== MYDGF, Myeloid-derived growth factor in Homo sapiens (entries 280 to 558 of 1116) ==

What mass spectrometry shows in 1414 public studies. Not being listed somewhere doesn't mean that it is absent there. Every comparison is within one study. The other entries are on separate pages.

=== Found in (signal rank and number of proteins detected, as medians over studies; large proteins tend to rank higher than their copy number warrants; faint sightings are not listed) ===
- colon cancer cells; rank 1000 of 6100 (1 study)
- lens; rank 380 of 880 (2 studies, 320 to 440)
- H441 cells; rank 1100 of 7600 (3 studies, 450 to 1200)
- VL-17A cells; rank 1000 of 6100 (1 study)
- urothelial cells; rank 1100 of 7500 (1 study)
- pericytes (Homo sapiens with Human immunodeficiency virus 1 with Severe acute respiratory syndrome coronavirus 2); rank 1000 of 6500 (1 study)
- substantia nigra; rank 920 of 5000 (2 studies, 360 to 1500)
- SCC-25 cells; rank 740 of 3300 (1 study)
- MelJuSo cells; rank 920 of 5000 (2 studies, 460 to 1400)
- BJ fibroblasts; rank 650 of 2500 (1 study)
- mobilized peripheral blood CD34+ cells; rank 1200 of 8300 (1 study)
- pericytes (Homo sapiens with Severe acute respiratory syndrome coronavirus 2); rank 1100 of 6500 (1 study)
- MCF10A cells; rank 770 of 3400 (11 studies, middle half 610 to 1300)
- temporal artery; rank 850 of 4200 (1 study)
- epithelial cells; rank 700 of 2900 (1 study)
- U-87 MG cells; rank 1100 of 7400 (3 studies, 650 to 1400)
- U251 cells; rank 970 of 5400 (3 studies, 300 to 1100)
- skin organoid epidermis; rank 1100 of 7100 (1 study)
- C3A cells; rank 780 of 3400 (1 study)
- urothelial cells (Homo sapiens with BK polyomavirus); rank 1200 of 7500 (1 study)
- WM-266-4 cells; rank 660 of 2500 (1 study)
- SF188 cells; rank 700 of 2800 (1 study)
- SK-N-BE(2) cells; rank 1100 of 6600 (2 studies, 560 to 1600)
- OV231 cells; rank 1100 of 7200 (1 study)
- H1944 cells; rank 690 of 2700 (1 study)
- pancreatic stroma; rank 600 of 2000 (1 study)
- U2OS cells; rank 970 of 5200 (18 studies, middle half 740 to 2100)
- kidney endothelial cells; rank 1200 of 8500 (1 study)
- bone marrow leukemic blasts; rank 630 of 2200 (1 study)
- monocyte-derived dendritic cells; rank 620 of 2100 (1 study)
- lung endothelial cells; rank 1200 of 8500 (1 study)
- seminal vesicle; rank 580 of 1800 (1 study)
- peripheral blood leukocytes; rank 860 of 4100 (1 study)
- AML cells; rank 1000 of 5800 (4 studies, 610 to 1300)
- liver spheroids; rank 820 of 3700 (2 studies, 680 to 970)
- meibomian gland carcinoma cells; rank 840 of 3800 (1 study)
- HFFF-TERT fibroblasts (Homo sapiens with Human betaherpesvirus 5); rank 1100 of 7000 (2 studies, 780 to 1500)
- KGN cells; rank 880 of 4100 (3 studies, 750 to 2100)
- skin tumor; rank 1100 of 6500 (1 study)
- stem cell-derived cardiomyocyte aggregates; rank 870 of 4000 (1 study)
- 3D intestinal model; rank 460 of 1100 (1 study)
- SCC61 cells; rank 800 of 3300 (1 study)
- neuroblastoma cells; rank 720 of 2700 (2 studies, 510 to 940)
- OCI-AML3 cells; rank 920 of 4300 (3 studies, 850 to 1800)
- CD4+ T cells; rank 1200 of 7700 (3 studies, 1000 to 1900)
- KM12L4a cells; rank 1100 of 5600 (1 study)
- rectal cancer; rank 890 of 4000 (1 study)
- pancreatic cancer cells; rank 1100 of 6300 (3 studies, 1000 to 1400)
- PSN1 cells; rank 1300 of 8900 (1 study)
- SK-HEP-1 cells; rank 850 of 3600 (1 study)
- iPSC-derived podocytes; rank 830 of 3400 (1 study)
- Caco-2 cells; rank 990 of 4900 (6 studies, 610 to 2000)
- anus; rank 720 of 2600 (1 study)
- monocytes (Homo sapiens with Zika virus); rank 760 of 2800 (1 study)
- K562 cells; rank 1100 of 5900 (23 studies, middle half 790 to 1500)
- SW48 cells; rank 830 of 3400 (1 study)
- adrenal gland; rank 1100 of 6300 (3 studies, 610 to 1600)
- anterior lens capsule; rank 1100 of 5500 (1 study)
- NT2-D1 cells; rank 1000 of 4800 (1 study)
- pancreatic tumor epithelium; rank 810 of 3200 (1 study)
- liver microtissues; rank 520 of 1300 (1 study)
- honeycomb cyst airway; rank 860 of 3500 (1 study)
- iPSC-derived astrocytes (Homo sapiens with JC polyomavirus); rank 1300 of 7600 (1 study)
- RPTEC/TERT1 cells; rank 840 of 3300 (2 studies, 680 to 1000)
- U937 cells; rank 1100 of 5400 (6 studies, 290 to 1900)
- CD8+ T cells; rank 770 of 2800 (2 studies, 430 to 1100)
- iPSC-derived retinal pigment epithelium; rank 1300 of 7600 (1 study)
- HFFF2 cells; rank 1200 of 6700 (1 study)
- carotid atherosclerotic plaque; rank 980 of 4400 (1 study)
- SK-N-SH cells (Homo sapiens with West Nile virus); rank 840 of 3200 (1 study)
- pancreatic tumor stroma; rank 650 of 1900 (1 study)
- trophectoderm-like cells; rank 1400 of 8600 (1 study)
- endothelial colony forming cells; rank 1400 of 8300 (1 study)
- JHOC-5 cells; rank 1200 of 6900 (2 studies, 980 to 1500)
- HaCaT cells (Homo sapiens with Human alphaherpesvirus 1); rank 1100 of 5800 (1 study)
- amniotic fluid cells; rank 620 of 1800 (3 studies, 580 to 620)
- SK-OV-3 cells; rank 870 of 3400 (6 studies, 420 to 1100)
- enteroids; rank 1200 of 6300 (1 study)
- hTERT RPE-1 cells; rank 1300 of 7100 (3 studies, 440 to 2300)
- blood neutrophils; rank 920 of 3800 (9 studies, middle half 680 to 1300)
- liver; rank 1000 of 4700 (20 studies, middle half 600 to 1300)
- astrocytes; rank 940 of 4000 (3 studies, 630 to 990)
- bladder cancer cell lines; rank 1000 of 4900 (1 study)
- WPMY-1 cells; rank 830 of 3100 (1 study)
- SU.86.86 cells; rank 1300 of 7900 (1 study)
- 22Rv1 cells; rank 1100 of 5600 (6 studies, 360 to 1700)
- H4 neuroglioma cells; rank 880 of 3500 (1 study)
- H4 cells; rank 1100 of 5100 (1 study)
- RH36 cells; rank 980 of 4300 (1 study)
- pancreas; rank 900 of 3600 (6 studies, 160 to 3000)
- BT12 cells; rank 730 of 2400 (1 study)
- Flp-In T-REx 293 cells; rank 1400 of 8300 (1 study)
- urinary bladder; rank 1000 of 4600 (1 study)
- RPE1 cells; rank 840 of 3000 (5 studies, 440 to 1300)
- SKOV3-IP1 cells; rank 1200 of 6300 (1 study)
- H226 cells; rank 850 of 3100 (1 study)
- occipital artery; rank 980 of 4200 (1 study)
- aqueous humor; rank 590 of 1500 (2 studies, 420 to 760)
- A375 cells; rank 1200 of 5900 (14 studies, middle half 720 to 1700)
- THP-1 cells (Homo sapiens with Semliki Forest virus); rank 1100 of 4900 (1 study)
- NUGC-4 cells; rank 730 of 2300 (1 study)
- LS174T cells; rank 1000 of 4700 (2 studies, 1000 to 1100)
- VCaP cells; rank 1200 of 6300 (2 studies, 460 to 2000)
- SW480 cells; rank 1200 of 6700 (8 studies, middle half 1000 to 1600)
- AsPC-1 cells; rank 960 of 4000 (3 studies, 890 to 1100)
- IGROV1 cells; rank 1100 of 5200 (1 study)
- hepatocyte spheroids; rank 860 of 3200 (3 studies, 790 to 1000)
- SaOS-2 cells; rank 1100 of 5400 (2 studies, 530 to 1700)
- cerebral organoids; rank 1200 of 5700 (8 studies, middle half 990 to 1300)
- intracellular in epithelial cells (Pseudomonas aeruginosa with Homo sapiens); rank 1000 of 4200 (1 study)
- LN-18 cells; rank 730 of 2300 (1 study)
- U1 cells (Homo sapiens with Human immunodeficiency virus 1); rank 1200 of 6400 (1 study)
- mesangial cells; rank 1300 of 6800 (1 study)
- glioma stem cells; rank 1400 of 8500 (2 studies, 850 to 2000)
- MIA PaCa-2 cells; rank 1100 of 5200 (11 studies, middle half 890 to 1400)
- Huh7 xenograft tumor (Homo sapiens with Mus musculus); rank 1000 of 4400 (1 study)
- LS180 cells; rank 1600 of 11000 (1 study)
- HT-1080 cells; rank 1100 of 5000 (5 studies, 380 to 1600)
- lung microvascular endothelial cells; rank 1100 of 4600 (1 study)
- CD4+CCR6+ T cells; rank 1100 of 5000 (1 study)
- bile; rank 710 of 2000 (2 studies, 710 to 720)
- MCF-7 cells; rank 1100 of 4600 (31 studies, middle half 900 to 1400)
- Caki-1 cells; rank 740 of 2200 (3 studies, 630 to 950)
- LNCaP cells; rank 1200 of 6000 (7 studies, 430 to 2400)
- tear fluid; rank 830 of 2700 (6 studies, 510 to 1100)
- amnion; rank 730 of 2100 (1 study)
- LS1034 cells; rank 1400 of 7900 (1 study)
- AML blasts; rank 1200 of 5800 (2 studies)
- brain microvascular endothelial cells; rank 1100 of 4900 (5 studies, 970 to 1400)
- tumor interstitial fluid; rank 760 of 2200 (1 study)
- platelets; rank 930 of 3300 (6 studies, 250 to 1600)
- CHLA-266 cells; rank 850 of 2700 (1 study)
- colon; rank 1100 of 4400 (7 studies, 360 to 1700)
- renal proximal tubular epithelial cells; rank 1400 of 7500 (1 study)
- DLD-1 cells; rank 1100 of 4600 (7 studies, 780 to 1400)
- kidney tubular epithelial cells; rank 1600 of 9200 (1 study)
- A2780 cells; rank 1300 of 6100 (4 studies, 650 to 1400)
- KYSE-270 cells; rank 1500 of 8300 (1 study)
- THP-1 cells (Homo sapiens with Mycobacterium marinum); rank 900 of 3100 (1 study)
- ME-1 cells; rank 1200 of 5800 (1 study)
- cerebrospinal fluid; rank 550 of 1100 (10 studies, middle half 360 to 630)
- renal proximal tubular epithelial cells (Homo sapiens with BK polyomavirus); rank 1400 of 7500 (1 study)
- LUHMES cells; rank 1100 of 4700 (2 studies, 530 to 1700)
- diffuse intrinsic pontine glioma cells; rank 1000 of 3800 (1 study)
- breast tumor; rank 1100 of 4100 (7 studies, 490 to 1700)
- HAP1 cells; rank 1400 of 7000 (12 studies, middle half 910 to 1900)
- saliva; rank 430 of 690 (2 studies, 310 to 550)
- ES-2 cells; rank 1100 of 4800 (1 study)
- differentiated SH-SY5Y cells; rank 600 of 1300 (1 study)
- NCI-H838 cells; rank 930 of 3100 (1 study)
- dermal interstitial fluid; rank 600 of 1300 (1 study)
- breast cell lines; rank 800 of 2300 (1 study)
- RKO cells; rank 1200 of 5200 (9 studies, middle half 1100 to 1800)
- UT-7 cells; rank 1300 of 5900 (1 study)
- HEK293T cells; rank 1200 of 5400 (43 studies, middle half 890 to 1700)
- medulla oblongata; rank 910 of 2900 (1 study)
- HUVEC-CS cells; rank 1300 of 5900 (1 study)
- OV81.2 cells; rank 1400 of 7200 (1 study)
- SW620 cells; rank 1200 of 5000 (6 studies, 680 to 1800)
- NT2 cells; rank 1300 of 6100 (2 studies, 1200 to 1500)
- colorectal tumor; rank 1100 of 4000 (5 studies, 420 to 1700)
- lung tumor; rank 1300 of 5700 (4 studies, 1200 to 3100)
- pancreatic neuroendocrine neoplasm; rank 1400 of 7000 (1 study)
- monocytes; rank 920 of 2900 (4 studies, 520 to 1400)
- SU-DIPGXIII cells; rank 870 of 2600 (1 study)
- intermediate monocytes; rank 1100 of 4100 (1 study)
- temporal lobe; rank 1100 of 3800 (1 study)
- pancreatic β-like cell spheroids; rank 840 of 2400 (1 study)
- tumor pericytes; rank 1300 of 5600 (1 study)
- peripheral blood leukemia cells; rank 1300 of 5600 (3 studies, 1100 to 1400)
- SUIT-2 cells; rank 860 of 2500 (1 study)
- A549 cells (Homo sapiens with Influenza A virus); rank 1400 of 7100 (4 studies, 980 to 2300)
- HBLAK cells; rank 850 of 2400 (1 study)
- OVCAR-3 cells; rank 1500 of 7300 (3 studies, 810 to 2700)
- 786-O cells; rank 760 of 1900 (2 studies, 570 to 950)
- chorionic villi; rank 480 of 770 (1 study)
- SiHa cells (Homo sapiens with Human papillomavirus type 16); rank 1100 of 3900 (1 study)
- epithelium overlying fibroblastic foci; rank 880 of 2500 (1 study)
- acute myeloid leukemia cells; rank 1100 of 4300 (1 study)
- bronchoalveolar lavage fluid; rank 780 of 2000 (3 studies, 710 to 920)
- sputum; rank 740 of 1800 (2 studies, 560 to 920)
- SeAx cells; rank 1000 of 3500 (1 study)
- fibroblastic foci; rank 910 of 2700 (1 study)
- thyroid gland; rank 1100 of 4000 (3 studies, 840 to 1500)
- sperm; rank 1100 of 3600 (6 studies, 430 to 1600)
- peripheral blood mononuclear cells; rank 1400 of 6100 (4 studies, 660 to 2100)
- ACHN cells; rank 1000 of 3400 (1 study)
- SKM-1 cells; rank 1400 of 6000 (1 study)
- ovary; rank 1100 of 3600 (2 studies, 790 to 1300)
- CD34+ bone marrow cells; rank 1100 of 4100 (1 study)
- Jurkat cells; rank 1400 of 6200 (17 studies, middle half 720 to 2000)
- nasal secretions; rank 670 of 1400 (1 study)
- MFM223 and MDA-MB-231 cells; rank 1500 of 6900 (1 study)
- breast; rank 1200 of 4200 (4 studies, 720 to 1400)
- A375R cells; rank 1400 of 5600 (1 study)
- Kasumi-1 cells; rank 1200 of 4500 (3 studies, 990 to 1300)
- skin; rank 1000 of 3200 (8 studies, middle half 620 to 2000)
- podocytes; rank 930 of 2700 (2 studies, 810 to 1100)
- Caco-2 cells (Homo sapiens with Severe acute respiratory syndrome coronavirus 2); rank 1300 of 5100 (4 studies, 830 to 1500)
- gingival crevicular fluid; rank 540 of 880 (1 study)
- ML-2 cells; rank 1400 of 5800 (1 study)
- A549 cells; rank 1400 of 6300 (28 studies, middle half 1100 to 2100)
- 2102Ep cells; rank 1000 of 3200 (1 study)
- gastric cancer cell lines; rank 1600 of 7500 (1 study)
- hematopoietic stem cells; rank 1100 of 3500 (1 study)
- oocytes; rank 810 of 1900 (1 study)
- ChiPS4 cells; rank 1200 of 3900 (1 study)
- paraganglioma; rank 1100 of 3500 (1 study)
- brainstem organoids; rank 1000 of 3000 (1 study)
- iPSC-derived midbrain progenitor cells; rank 1500 of 6700 (1 study)
- HPAF-II cells; rank 970 of 2700 (3 studies, 410 to 990)
- vertebra; rank 1400 of 5700 (1 study)
- pelvis; rank 1400 of 5400 (1 study)
- PLB-985 cells; rank 1400 of 5900 (1 study)
- HEK293A cells; rank 1200 of 4400 (1 study)
- embryonic stem cells; rank 1600 of 7100 (6 studies, 810 to 2800)
- PL45 cells; rank 940 of 2500 (1 study)
- JSQ-3 cells; rank 1100 of 3300 (1 study)
- chronic lymphocytic leukemia cells; rank 1200 of 3800 (3 studies, 1100 to 1400)
- mammary xenograft tumor (Homo sapiens with Mus musculus); rank 1700 of 8100 (1 study)
- intrahepatic cholangiocarcinoma cell lines; rank 980 of 2700 (1 study)
- neuroepithelial stem cells; rank 1100 of 3200 (1 study)
- OE19 cells; rank 1100 of 3200 (1 study)
- esophagus; rank 1300 of 4600 (4 studies, 940 to 2000)
- retina; rank 1200 of 4100 (2 studies, 1100 to 1400)
- A1847 cells; rank 1300 of 4400 (1 study)
- high-grade glioma; rank 1100 of 3500 (2 studies, 1000 to 1200)
- OVSAHO cells; rank 1400 of 5000 (1 study)
- adipocytes; rank 1200 of 3700 (2 studies, 1000 to 1300)
- peripheral blood AML blasts; rank 1400 of 5500 (1 study)
- frontal cortex; rank 1200 of 3900 (4 studies, 820 to 1800)
- neutrophils; rank 1000 of 2900 (5 studies, 370 to 1500)
- parietal cortex; rank 1200 of 3700 (1 study)
- A673 cells; rank 1500 of 5900 (2 studies, 1000 to 2000)
- synovial fibroblasts; rank 1200 of 4100 (2 studies, 1100 to 1400)
- T-REx-293 cells; rank 1600 of 7100 (2 studies, 1300 to 2000)
- SNU-C5 cells (Homo sapiens with Escherichia coli); rank 1900 of 9100 (1 study)
- upper respiratory tract swabs (Homo sapiens with Severe acute respiratory syndrome coronavirus 2); rank 680 of 1200 (1 study)
- UPMM2 cells; rank 1100 of 3000 (1 study)
- induced hepatocytes; rank 1500 of 5900 (1 study)
- aortic smooth muscle cells; rank 1400 of 5300 (1 study)
- KURAMOCHI cells; rank 1400 of 5100 (1 study)
- skeletal muscle myotubes; rank 1200 of 3400 (2 studies, 730 to 1600)
- urothelial tumor cells; rank 1200 of 3700 (1 study)
- OCI-AML2 cells; rank 1400 of 5200 (2 studies, 730 to 2200)
- Tig120 fibroblasts; rank 1200 of 3500 (1 study)
- HCT116 cells; rank 1500 of 5400 (31 studies, middle half 950 to 1900)
- ovarian tumor; rank 1700 of 7300 (3 studies, 790 to 2200)
- epidermis of skin equivalent; rank 1200 of 3700 (1 study)
- gingival fibroblasts (Homo sapiens with Human alphaherpesvirus 1); rank 1500 of 5200 (1 study)
- meninges; rank 1000 of 2400 (1 study)
- CCRF-CEM cells; rank 1200 of 3600 (1 study)
- Hs 766T cells; rank 1000 of 2400 (2 studies, 810 to 1200)
- imBMEP-A cells; rank 1200 of 3500 (1 study)
- tumor; rank 1600 of 6200 (1 study)
- iPSC-derived neurons; rank 1700 of 6600 (5 studies, 780 to 2000)
- glioblastoma cells; rank 1200 of 3600 (5 studies, 360 to 1600)
- JeKo-1 cells; rank 1500 of 5500 (1 study)
- cancer-associated fibroblasts; rank 1700 of 6700 (2 studies, 1600 to 1800)
- SW480 and SW620 cells; rank 1200 of 3700 (1 study)
- femoral artery; rank 1200 of 3600 (1 study)
- DAOY cells; rank 1600 of 5900 (2 studies, 940 to 2300)
- prefrontal cortex; rank 1500 of 5100 (2 studies, 1100 to 1900)
- COR-L24 cells; rank 1900 of 8500 (1 study)
- proximal tubular epithelial cells; rank 1700 of 6400 (1 study)
- internal thoracic artery endothelial cells; rank 1100 of 3000 (1 study)
- brown adipocytes; rank 1200 of 3100 (1 study)
- T cells; rank 1300 of 3900 (6 studies, 400 to 1800)
- 92-1 cells; rank 1100 of 2900 (1 study)
- NB1 cells; rank 1900 of 8300 (2 studies, 1100 to 2700)
- cerebellum; rank 1300 of 3700 (3 studies, 1000 to 2200)
- cortical neurons; rank 970 of 2200 (1 study)
- EOL-1 cells; rank 1600 of 5900 (1 study)
- endothelial cells; rank 1100 of 2700 (2 studies, 280 to 1900)
- transplanted colon organoids; rank 1400 of 4700 (1 study)
- SNU-C5 cells; rank 1900 of 8000 (1 study)
- MKN45 cells; rank 1000 of 2400 (1 study)
- T24 cells; rank 1400 of 4400 (4 studies, 55 to 2100)
- MO3.13 cells; rank 940 of 2000 (3 studies, 860 to 1000)